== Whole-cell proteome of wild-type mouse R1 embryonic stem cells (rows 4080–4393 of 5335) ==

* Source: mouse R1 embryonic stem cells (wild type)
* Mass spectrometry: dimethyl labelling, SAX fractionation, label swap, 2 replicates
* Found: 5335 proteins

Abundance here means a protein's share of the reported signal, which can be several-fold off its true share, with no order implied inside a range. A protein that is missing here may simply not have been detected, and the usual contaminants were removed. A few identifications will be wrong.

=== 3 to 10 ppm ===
gene	protein name
Abcb1b	ATP-dependent translocase ABCB1
Abhd12	Lysophosphatidylserine lipase ABHD12
Acot13	Acyl-coenzyme A thioesterase 13
Adgre5	Adhesion G protein-coupled receptor E5
Aff1	AF4/FMR2 family member 1
Aga	N(4)-(beta-N-acetylglucosaminyl)-L-asparaginase
Agpat1	1-acyl-sn-glycerol-3-phosphate acyltransferase alpha
Akap10	A-kinase anchor protein 10, mitochondrial
Akap8l	A-kinase anchor protein 8-like
Akt1s1	Proline-rich AKT1 substrate 1
Alg3	Dol-P-Man:Man(5)GlcNAc(2)-PP-Dol alpha-1,3-mannosyltransferase
Amdhd2	N-acetylglucosamine-6-phosphate deacetylase
Ankrd11	Ankyrin repeat domain-containing protein 11
Ap4e1	AP-4 complex subunit epsilon-1
Ap4m1	AP-4 complex subunit mu-1
Aplp2	Amyloid beta precursor like protein 2
Aptx	Aprataxin
Araf	Serine/threonine-protein kinase A-Raf
Arap1	Arf-GAP with Rho-GAP domain, ANK repeat and PH domain-containing protein 1
Arglu1	Arginine and glutamate-rich protein 1
Arid5b	AT-rich interactive domain-containing protein 5B
Arrb2	Beta-arrestin-2
Ascc1	Activating signal cointegrator 1 complex subunit 1
Atp6v0a2	V-type proton ATPase 116 kDa subunit a 2
Atrx	Transcriptional regulator ATRX
Bag4	BAG family molecular chaperone regulator 4
Bcl10	B-cell lymphoma/leukemia 10
Birc2	Baculoviral IAP repeat-containing protein 2
Bles03	UPF0696 protein C11orf68 homolog
Bltp3a	Bridge-like lipid transfer protein family member 3A
Bnip1	Vesicle transport protein SEC20
Bphl	Serine hydrolase BPHL
Bud13	BUD13 homolog
Cacnb3	Voltage-dependent L-type calcium channel subunit beta-3
Cacul1	CDK2-associated and cullin domain-containing protein 1
Camlg	Guided entry of tail-anchored proteins factor CAMLG
Casp9	Caspase-9
Cbr4	3-oxoacyl-[acyl-carrier-protein] reductase
Cbx1	Chromobox protein homolog 1
Ccdc117	Coiled-coil domain-containing protein 117
Ccdc186	Coiled-coil domain-containing protein 186
Ccne1	G1/S-specific cyclin-E1
Cdan1	Codanin-1
Cep97	Centrosomal protein of 97 kDa
Chfr	E3 ubiquitin-protein ligase CHFR
Clcn3	H(+)/Cl(-) exchange transporter 3
Cln5	Bis(monoacylglycero)phosphate synthase CLN5
Cluap1	Clusterin-associated protein 1
Cmip	C-Maf-inducing protein
Cnnm2	Metal transporter CNNM2
Cnpy4	Protein canopy homolog 4
Cog8	Conserved oligomeric Golgi complex subunit 8
Coq5	2-methoxy-6-polyprenyl-1,4-benzoquinol methylase, mitochondrial
Cox20	Cytochrome c oxidase assembly protein COX20, mitochondrial
Cry1	Cryptochrome-1
Ctps2	CTP synthase 2
Ctu1	Cytoplasmic tRNA 2-thiolation protein 1
Cux1	Homeobox protein cut-like
Cxxc1	CXXC-type zinc finger protein 1
Daxx	Death domain-associated protein 6
Dazl	Deleted in azoospermia-like
Ddx56	Probable ATP-dependent RNA helicase DDX56
Dennd4c	DENN domain-containing protein 4C
Derl1	Derlin-1
Dgke	Diacylglycerol kinase epsilon
Dhx32	Putative pre-mRNA-splicing factor ATP-dependent RNA helicase DHX32
Diaph2	Protein diaphanous homolog 2
Dis3l	DIS3-like exonuclease 1
Dmap1	DNA methyltransferase 1-associated protein 1
Dnah11	Dynein axonemal heavy chain 11
Dock9	Dedicator of cytokinesis protein 9
Dph7	Diphthine methyltransferase
Dpp7	Dipeptidyl peptidase 2
Dpysl3	Dihydropyrimidinase-related protein 3
Dsg2	Desmoglein-2
Dtx2	Probable E3 ubiquitin-protein ligase DTX2
Echdc1	Ethylmalonyl-CoA decarboxylase
Eef2k	Eukaryotic elongation factor 2 kinase
Elf3	ETS-related transcription factor Elf-3
Ell	RNA polymerase II elongation factor ELL
Eloa	Elongin-A
Elp6	Elongator complex protein 6
Ensa	Alpha-endosulfine
Eogt	EGF domain-specific O-linked N-acetylglucosamine transferase
Ercc1	DNA excision repair protein ERCC-1
Faap100	Fanconi anemia core complex-associated protein 100
Fam118a	Protein FAM118A
Fbxl18	Uncharacterized protein
Fbxl19	F-box/LRR-repeat protein 19
Fem1b	Protein fem-1 homolog B
Fhip1b	FHF complex subunit HOOK-interacting protein 1B
Fn3krp	Ketosamine-3-kinase
Fuom	Fucose mutarotase
Gan	Gigaxonin
Gap43	Neuromodulin
Gcc1	GRIP and coiled-coil domain-containing protein 1
Gcfc2	Intron Large complex component GCFC2
Gfer	FAD-linked sulfhydryl oxidase ALR
Ggt1	Glutathione hydrolase 1 proenzyme
Gigyf1	GRB10-interacting GYF protein 1
Gne	Bifunctional UDP-N-acetylglucosamine 2-epimerase/N-acetylmannosamine kinase
Gpatch1	G patch domain-containing protein 1
Gpcpd1	Glycerophosphocholine phosphodiesterase GPCPD1
Gpkow	G-patch domain and KOW motifs-containing protein
Gtf2a2	Transcription initiation factor IIA subunit 2
Gusb	Beta-glucuronidase
Hdgfl2	Hepatoma-derived growth factor-related protein 2
Hectd3	E3 ubiquitin-protein ligase HECTD3
Herc1	HECT-type E3 ubiquitin transferase
Hint3	Adenosine 5'-monophosphoramidase HINT3
Hip1r	Huntingtin-interacting protein 1-related protein
Hjurp	Holliday junction recognition protein
Hmga1	High mobility group protein HMG-I/HMG-Y
Hmgn5	High mobility group nucleosome-binding domain-containing protein 5
Hsd17b7	3-keto-steroid reductase/17-beta-hydroxysteroid dehydrogenase 7
Htatip2	Protein HTATIP2
Ice1	Little elongation complex subunit 1
Ing1	Inhibitor of growth protein 1
Inpp5f	Phosphatidylinositide phosphatase SAC2
Ints15	Integrator complex subunit 15
Irf2bp2	Interferon regulatory factor 2-binding protein 2
Ivd	Isovaleryl-CoA dehydrogenase, mitochondrial
Jund	Transcription factor JunD
Katna1	Katanin p60 ATPase-containing subunit A1
Kbtbd2	Kelch repeat and BTB domain-containing protein 2
Kctd10	BTB/POZ domain-containing adapter for CUL3-mediated RhoA degradation protein 3
Lage3	EKC/KEOPS complex subunit Lage3
Lamb2	Laminin subunit beta-2
Lars2	Probable leucine--tRNA ligase, mitochondrial
Lcmt2	tRNA wybutosine-synthesizing protein 4
Limk2	LIM domain kinase 2
Lipe	Hormone-sensitive lipase
LOC72520	LOC72520 protein
Lrr1	Leucine-rich repeat protein 1
Lrrc1	Leucine-rich repeat-containing protein 1
Lxn	Latexin
Maged1	Melanoma-associated antigen D1
Map4k3	Mitogen-activated protein kinase kinase kinase kinase 3
Mboat7	Membrane-bound acylglycerophosphatidylinositol O-acyltransferase MBOAT7
Mbtps1	Membrane-bound transcription factor site-1 protease
Mcu	Calcium uniporter protein, mitochondrial
Mecr	Enoyl-[acyl-carrier-protein] reductase, mitochondrial
Med11	Mediator of RNA polymerase II transcription subunit 11
Med30	Mediator of RNA polymerase II transcription subunit 30
Med8	Mediator of RNA polymerase II transcription subunit 8
Mepce	7SK snRNA methylphosphate capping enzyme
Mical3	[F-actin]-monooxygenase MICAL3
Mier3	Mesoderm induction early response protein 3
Mknk1	MAP kinase-interacting serine/threonine-protein kinase 1
Mkrn1	E3 ubiquitin-protein ligase makorin-1
Mks1	Tectonic-like complex member MKS1
Mrm3	rRNA methyltransferase 3, mitochondrial
Mroh2b	Maestro heat-like repeat-containing protein family member 2B
Mrpl17	Large ribosomal subunit protein bL17m
Mrpl53	Large ribosomal subunit protein mL53
Mtbp	Mdm2-binding protein
Mtmr2	Phosphatidylinositol-3,5-bisphosphate 3-phosphatase MTMR2
Mtmr3	Phosphatidylinositol-3,5-bisphosphate 3-phosphatase MTMR3
Mvk	Mevalonate kinase
Mymx	Protein myomixer
Ndufa7	NADH dehydrogenase [ubiquinone] 1 alpha subcomplex subunit 7
Ndufaf1	Complex I intermediate-associated protein 30, mitochondrial
Ndufaf5	Arginine-hydroxylase NDUFAF5, mitochondrial
Nectin1	Nectin-1
Nek3	Serine/threonine-protein kinase Nek3
Nf2	Merlin
Nol11	Nucleolar protein 11
Nol6	Nucleolar protein 6
Nova2	RNA-binding protein Nova-2
Nsa2	Ribosome biogenesis protein NSA2 homolog
Nsl1	Kinetochore-associated protein NSL1 homolog
Nsun5	28S rRNA (cytosine-C(5))-methyltransferase
Nudt19	Acyl-coenzyme A diphosphatase NUDT19
Orc3	Origin recognition complex subunit 3
Os9	Protein OS-9
Pacs1	Phosphofurin acidic cluster sorting protein 1
Pals1	Protein PALS1
Pan2	PAN2-PAN3 deadenylation complex catalytic subunit Pan2
Pbrm1	Protein polybromo-1
Pdcd10	Programmed cell death protein 10
Pdlim7	PDZ and LIM domain protein 7
Pdss1	All trans-polyprenyl-diphosphate synthase PDSS1
Pgap1	GPI inositol-deacylase
Phf11	PHD finger protein 11
Pigu	GPI-anchor transamidase component PIGU
Pik3c2a	Phosphatidylinositol 4-phosphate 3-kinase C2 domain-containing subunit alpha
Pik3r2	Phosphatidylinositol 3-kinase regulatory subunit beta
Pla2g6	85/88 kDa calcium-independent phospholipase A2
Plekhf1	Pleckstrin homology domain-containing family F member 1
Pmf1	Polyamine-modulated factor 1
Pnpla2	Patatin-like phospholipase domain-containing protein 2
Pop4	Ribonuclease P protein subunit p29
Pprc1	Peroxisome proliferator-activated receptor gamma coactivator-related protein 1
Prkcd	Protein kinase C delta type
Prodh	Proline dehydrogenase 1, mitochondrial
Prorp	Mitochondrial ribonuclease P catalytic subunit
Prr14l	Proline rich 14-like
Prxl2b	Prostamide/prostaglandin F synthase
Psmd10	26S proteasome non-ATPase regulatory subunit 10
Ptdss2	Phosphatidylserine synthase 2
Ptgr2	Prostaglandin reductase 2
Ptpmt1	Phosphatidylglycerophosphatase and protein-tyrosine phosphatase 1
Ptrhd1	Putative peptidyl-tRNA hydrolase PTRHD1
Pxn	Paxillin
Pyroxd1	Pyridine nucleotide-disulfide oxidoreductase domain-containing protein 1
Q3TTL0	Uncharacterized protein C3orf38 homolog
Q3U6N9	UPF0488 protein C8orf33 homolog
Qser1	Glutamine and serine-rich protein 1
R3hdm4	R3H domain-containing protein 4
Rab24	Ras-related protein Rab-24
Rab31	Ras-related protein Rab-31
Rabl6	Rab-like protein 6
Rad54l2	Helicase ARIP4
Rangrf	Ran guanine nucleotide release factor
Rap2b	Ras-related protein Rap-2b
Rbm4	RNA-binding protein 4
Rbms2	RNA-binding motif, single-stranded-interacting protein 2
Reep6	Receptor expression-enhancing protein 6
Rela	Transcription factor p65
Rell1	RELT-like protein 1
Reps1	RalBP1-associated Eps domain-containing protein 1
Rictor	Rapamycin-insensitive companion of mTOR
Rmdn3	Regulator of microtubule dynamics protein 3
Rnf138	E3 ubiquitin-protein ligase RNF138
Rnf14	E3 ubiquitin-protein ligase RNF14
Rpp38	Ribonuclease P protein subunit p38
Rps19bp1	Active regulator of SIRT1
Sap130	Histone deacetylase complex subunit SAP130
Sap18	Histone deacetylase complex subunit SAP18
Sec61g	Protein transport protein Sec61 subunit gamma
Sema4b	Semaphorin-4B
Setd2	Histone-lysine N-methyltransferase SETD2
Sfxn2	Sideroflexin-2
Sh2b1	SH2B adapter protein 1
Sh3bp4	SH3 domain-binding protein 4
Sike1	Suppressor of IKBKE 1
Sipa1l2	Signal-induced proliferation-associated 1-like protein 2
Slbp	Histone RNA hairpin-binding protein
Slc12a4	Solute carrier family 12 member 4
Slc12a6	Solute carrier family 12 member 6
Slc23a2	Solute carrier family 23 member 2
Slmap	Sarcolemmal membrane-associated protein
Smc6	Structural maintenance of chromosomes protein 6
Snip1	Smad nuclear-interacting protein 1
Snupn	Snurportin-1
Snx7	Sorting nexin-7
Soat1	Sterol O-acyltransferase 1
Spcs3	Signal peptidase complex subunit 3
Spice1	Spindle and centriole-associated protein 1
Spns1	Protein spinster homolog 1
Srbd1	S1 RNA-binding domain-containing protein 1
Srsf9	Serine/arginine-rich splicing factor 9
Ssna1	Microtubule nucleation factor SSNA1
St14	Suppressor of tumorigenicity 14 protein homolog
Stk38l	Serine/threonine-protein kinase 38-like
Stx6	Syntaxin-6
Stx8	Syntaxin-8
Stxbp1	Syntaxin-binding protein 1
Sufu	Suppressor of fused homolog
Supt4h1b/Supt4h1a	Transcription elongation factor SPT4-B
Syap1	Synapse-associated protein 1
Synrg	Synergin gamma
Tacc1	Transforming acidic coiled-coil-containing protein 1
Tbc1d17	TBC1 domain family member 17
Tcirg1	V-type proton ATPase subunit a
Tex264	Testis-expressed protein 264 homolog
Them6	Protein THEM6
Timm10	Mitochondrial import inner membrane translocase subunit Tim10
Tle5	TLE family member 5
Tmed5	Transmembrane emp24 domain-containing protein 5
Tmem106b	Transmembrane protein 106B
Tmem126a	Transmembrane protein 126A
Tmem161a	Transmembrane protein 161A
Tmem237	Transmembrane protein 237
Tmem30a	Cell cycle control protein 50A
Tmem39a	Transmembrane protein 39A
Toe1	Target of EGR1 protein 1
Tpgs1	Tubulin polyglutamylase complex subunit 1
Tpte	Tyrosine phosphatase isoform C
Traf6	TNF receptor-associated factor 6
Trim27	Zinc finger protein RFP
Trpc4ap	Short transient receptor potential channel 4-associated protein
Tsen2	tRNA-splicing endonuclease subunit Sen2
Tspan6	Tetraspanin-6
Tssc4	U5 small nuclear ribonucleoprotein TSSC4
Ttc13	Tetratricopeptide repeat domain 13
Ttc23l	Tetratricopeptide repeat protein 23-like
Tyw3	tRNA wybutosine-synthesizing protein 3 homolog
Ubr3	E3 ubiquitin-protein ligase UBR3
Unk	RING finger protein unkempt homolog
Utp15	U3 small nucleolar RNA-associated protein 15 homolog
Vamp8	Vesicle-associated membrane protein 8
Vhl	von Hippel-Lindau disease tumor suppressor
Vwa8	von Willebrand factor A domain-containing protein 8
Washc3	WASH complex subunit 3
Wdr7	WD repeat-containing protein 7
Wdr89	WD repeat-containing protein 89
Wdr91	WD repeat-containing protein 91
Wee1	Wee1-like protein kinase
Wipf2	WAS/WASL-interacting protein family member 2
Yipf3	Protein YIPF3
Ythdc2	3'-5' RNA helicase YTHDC2
Zfand1	AN1-type zinc finger protein 1
Zfc3h1	Zinc finger, C3H1-type containing
Zfp1005	Zinc finger protein 1005
Zfp825	Zinc finger protein 825
Zfp990	Zinc finger protein 990
Zfyve1	Zinc finger FYVE domain-containing protein 1
Zfyve26	Zinc finger FYVE domain-containing protein 26
Zmiz2/Zmiz1	Zinc finger MIZ domain-containing protein 2
Zranb3	DNA annealing helicase and endonuclease ZRANB3
Zscan10	Zinc finger and SCAN domain-containing protein 10
Zscan26	Zinc finger and SCAN domain-containing protein 26
Zyg11b	Protein zyg-11 homolog B